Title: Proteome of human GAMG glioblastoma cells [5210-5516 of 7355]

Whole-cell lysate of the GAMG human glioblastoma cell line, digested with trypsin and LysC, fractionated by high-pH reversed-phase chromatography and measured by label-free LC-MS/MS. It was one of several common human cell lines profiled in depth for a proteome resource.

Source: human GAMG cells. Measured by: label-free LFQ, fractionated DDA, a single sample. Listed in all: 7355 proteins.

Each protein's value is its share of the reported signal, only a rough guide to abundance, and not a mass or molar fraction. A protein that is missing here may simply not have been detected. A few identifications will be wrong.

- TAPT1  6.8 ppm
- ZNF280C  6.8 ppm
- ZNF143  6.8 ppm
- PNMA2  6.8 ppm
- CTU1  6.7 ppm
- GDAP2  6.7 ppm
- CLCN3  6.7 ppm
- CMTM3  6.7 ppm
- NOMO2/NOMO3  6.7 ppm
- KAT8  6.7 ppm
- AP5S1  6.7 ppm
- MED20  6.7 ppm
- TRMT2A  6.7 ppm
- SLC25A40  6.7 ppm
- HERC5  6.7 ppm
- BNIP3L  6.7 ppm
- CIAO2A  6.7 ppm
- FUNDC2  6.7 ppm
- RHOB  6.7 ppm
- SNRNP27  6.7 ppm
- YJU2  6.7 ppm
- RIGI  6.7 ppm
- ZNF579  6.7 ppm
- SMURF1  6.7 ppm
- OSGEPL1  6.7 ppm
- SORT1  6.6 ppm
- DERPC  6.6 ppm
- NGLY1  6.6 ppm
- PPP3CC  6.6 ppm
- NFIB  6.6 ppm
- POGLUT1  6.6 ppm
- NME3  6.6 ppm
- FAM111A  6.6 ppm
- BAD  6.6 ppm
- ANKRD40  6.6 ppm
- TSEN54  6.6 ppm
- TBC1D20  6.6 ppm
- MRTFB  6.6 ppm
- CYTH2  6.6 ppm
- BORCS7  6.6 ppm
- WDR45B  6.6 ppm
- LRCH1  6.5 ppm
- MYO9A  6.5 ppm
- MYO10  6.5 ppm
- GOLGA7  6.5 ppm
- B4DS79 (cDNA FLJ56828, highly similar to Adapter-relatedprotein complex 1 beta-1 subunit)  6.5 ppm
- NDUFA11  6.5 ppm
- INPP5F  6.5 ppm
- PRMT6  6.5 ppm
- OGFOD3  6.5 ppm
- TMEM175  6.5 ppm
- ALG6  6.5 ppm
- CHD2  6.5 ppm
- DYM  6.5 ppm
- PRR11  6.5 ppm
- TRIM2  6.5 ppm
- MED29  6.5 ppm
- PKP2  6.5 ppm
- PARP12  6.4 ppm
- TMEM209  6.4 ppm
- ZCCHC3  6.4 ppm
- DKFZp451F173  6.4 ppm
- TMEM160  6.4 ppm
- MAGED1  6.4 ppm
- C9orf40  6.4 ppm
- GPN3  6.4 ppm
- TNFRSF10B  6.4 ppm
- SLC27A1  6.4 ppm
- WASF1  6.4 ppm
- ULBP2/RAET1G/RAET1L  6.4 ppm
- ACAD11  6.4 ppm
- PIP4P1  6.4 ppm
- ADAP1  6.4 ppm
- PHF10  6.4 ppm
- GIGYF1  6.4 ppm
- MBD3  6.4 ppm
- THTPA  6.4 ppm
- UBE2G2  6.3 ppm
- SARDH  6.3 ppm
- ADAM17  6.3 ppm
- GXYLT1  6.3 ppm
- CYLD  6.3 ppm
- STXBP5  6.3 ppm
- RIOK1  6.3 ppm
- KAT6B  6.3 ppm
- SLC5A3  6.3 ppm
- GPAM  6.3 ppm
- USP1  6.3 ppm
- BRCA1  6.3 ppm
- TRIM11  6.3 ppm
- MRTFA  6.3 ppm
- POLE2  6.2 ppm
- EFR3A  6.2 ppm
- NOPCHAP1  6.2 ppm
- NOTCH3  6.2 ppm
- KRT80  6.2 ppm
- BCAS3  6.2 ppm
- ZFAND6  6.2 ppm
- UBAC1  6.2 ppm
- B3GAT3  6.2 ppm
- HPSE  6.2 ppm
- GGT7  6.2 ppm
- RAD51  6.2 ppm
- DCP1B  6.2 ppm
- NFAT5  6.2 ppm
- MED21  6.2 ppm
- NFYB  6.1 ppm
- PIGU  6.1 ppm
- FASTKD1  6.1 ppm
- SERPINE2  6.1 ppm
- KIFC3  6.1 ppm
- EMC9  6.1 ppm
- ANKRD27  6.1 ppm
- MIB1  6.1 ppm
- NAA40  6.1 ppm
- TRMT13  6.1 ppm
- HSD17B8  6.1 ppm
- MOB2  6.1 ppm
- SOX9  6.1 ppm
- DHX40  6.1 ppm
- CENPK  6.1 ppm
- NIPA1  6.1 ppm
- GJC1  6.1 ppm
- ENDOG  6.1 ppm
- SETD7  6 ppm
- NARF  6 ppm
- TGFB2  6 ppm
- TOP3A  6 ppm
- PEX16  6 ppm
- DCTN5  6 ppm
- CYFIP2  6 ppm
- SHKBP1  6 ppm
- GRPEL2  6 ppm
- LETMD1  6 ppm
- STARD7  6 ppm
- PARP2  6 ppm
- DGKA  6 ppm
- DICER1  6 ppm
- CREB1  6 ppm
- HIGD2A  6 ppm
- SETD1A  6 ppm
- NABP2  6 ppm
- RAMAC  6 ppm
- CHD3  6 ppm
- SECISBP2  6 ppm
- SLC11A2  6 ppm
- TRAPPC1  6 ppm
- SDC1  5.9 ppm
- STX3  5.9 ppm
- NEPRO  5.9 ppm
- GPN2  5.9 ppm
- SERINC5  5.9 ppm
- CENPX  5.9 ppm
- GFOD1  5.9 ppm
- PI4KB  5.9 ppm
- KMT2B  5.9 ppm
- CDIPT  5.9 ppm
- CLCN6  5.9 ppm
- ATG101  5.9 ppm
- TXNDC15  5.9 ppm
- HMGCR  5.9 ppm
- MSI1  5.9 ppm
- FRA10AC1  5.9 ppm
- ESCO2  5.9 ppm
- POLG  5.9 ppm
- FARP1  5.9 ppm
- NRF1  5.9 ppm
- SSNA1  5.8 ppm
- SEMA7A  5.8 ppm
- IFIH1  5.8 ppm
- ELOVL1  5.8 ppm
- PHLDA1  5.8 ppm
- THEMIS2  5.8 ppm
- SV2A  5.8 ppm
- GZF1  5.8 ppm
- METTL14  5.8 ppm
- CHML  5.8 ppm
- PIK3C3  5.8 ppm
- HSP90AA4P  5.8 ppm
- PKD2  5.8 ppm
- P3H4  5.8 ppm
- RNF170  5.8 ppm
- IBTK  5.8 ppm
- SAMD1  5.8 ppm
- MED6  5.8 ppm
- SLC23A2  5.8 ppm
- NSMCE1  5.7 ppm
- MEF2D  5.7 ppm
- COQ8B  5.7 ppm
- FAM184A  5.7 ppm
- ZUBR1  5.7 ppm
- LIFR  5.7 ppm
- SUMF1  5.7 ppm
- RGPD5  5.7 ppm
- BOLA1  5.7 ppm
- MED22  5.7 ppm
- GNG7  5.7 ppm
- ALG12  5.7 ppm
- GPALPP1  5.7 ppm
- MIER3  5.7 ppm
- SELENOT  5.7 ppm
- YPEL5  5.7 ppm
- CUEDC2  5.7 ppm
- CHEK2  5.7 ppm
- FRMD8  5.7 ppm
- OASL  5.7 ppm
- TRMT11  5.7 ppm
- IRF3  5.7 ppm
- CTSC  5.7 ppm
- NDOR1  5.7 ppm
- CTDSP1  5.7 ppm
- TMEM14C  5.6 ppm
- DVL3  5.6 ppm
- ATP2A3  5.6 ppm
- ARL6  5.6 ppm
- SLC5A6  5.6 ppm
- ZMYM2  5.6 ppm
- FYTTD1  5.6 ppm
- KIF16B  5.6 ppm
- S100A7  5.6 ppm
- DNAJB5  5.6 ppm
- SHB  5.6 ppm
- OSBPL2  5.6 ppm
- XPNPEP3  5.6 ppm
- PRKAR2B  5.6 ppm
- PEX3  5.6 ppm
- TDP1  5.6 ppm
- TMBIM1  5.6 ppm
- PAXIP1  5.6 ppm
- B3KVU7 (cDNA FLJ41544 fis, clone CERVX2002430, highly similar to Vesicle-associated membrane protein-associated protein B/C)  5.6 ppm
- ATRN  5.6 ppm
- USP25  5.6 ppm
- MPC2  5.6 ppm
- MTMR2  5.6 ppm
- MED30  5.6 ppm
- B4E2K2 (cDNA FLJ55665, highly similar to A-kinase anchor protein 2)  5.6 ppm
- TIMP1  5.6 ppm
- ODF2  5.5 ppm
- EYA3  5.5 ppm
- ZKSCAN1  5.5 ppm
- CEP164  5.5 ppm
- AASS  5.5 ppm
- FUCA1  5.5 ppm
- PARP9  5.5 ppm
- PTTG1/PTTG2  5.5 ppm
- GPRIN1  5.5 ppm
- TOP3B  5.5 ppm
- SLC7A2  5.5 ppm
- POC5  5.5 ppm
- MEA1  5.5 ppm
- PLD3  5.5 ppm
- PRXL2C  5.5 ppm
- COL4A1  5.5 ppm
- DUS2  5.5 ppm
- EIF4EBP2  5.5 ppm
- B4GALT6  5.5 ppm
- RALGAPA1  5.5 ppm
- CCDC127  5.4 ppm
- SNX14  5.4 ppm
- WNT5A  5.4 ppm
- C6orf47  5.4 ppm
- NUDT18  5.4 ppm
- ATP9A  5.4 ppm
- CLTCL1  5.4 ppm
- WDFY3  5.4 ppm
- IRS2  5.4 ppm
- WRAP53  5.4 ppm
- ALDH5A1  5.4 ppm
- RASSF8  5.4 ppm
- TRIM23  5.4 ppm
- REPS2  5.4 ppm
- FITM2  5.4 ppm
- KLHDC10  5.4 ppm
- URI1  5.4 ppm
- OSBPL1A  5.4 ppm
- CKAP2L  5.4 ppm
- CDK8  5.4 ppm
- EEF2K  5.4 ppm
- NOL12  5.4 ppm
- IRAK1  5.3 ppm
- CAPN5  5.3 ppm
- VHL  5.3 ppm
- N4BP1  5.3 ppm
- FGF2  5.3 ppm
- DTNBP1  5.3 ppm
- MED11  5.3 ppm
- TFAP4  5.3 ppm
- ZDHHC17  5.3 ppm
- FHIP2B  5.3 ppm
- MITF  5.3 ppm
- VPS37C  5.3 ppm
- MEAF6  5.3 ppm
- CBLB  5.3 ppm
- RNF11  5.3 ppm
- TTC39C  5.3 ppm
- VAMP2  5.3 ppm
- SLC26A2  5.3 ppm
- TLE3  5.3 ppm
- SRR  5.2 ppm
- IGFBP6  5.2 ppm
- LRR1  5.2 ppm
- HEATR5A  5.2 ppm
- SGF29  5.2 ppm
- TMEM128  5.2 ppm
- RPUSD3  5.2 ppm
- ARL15  5.2 ppm
- NEK6  5.2 ppm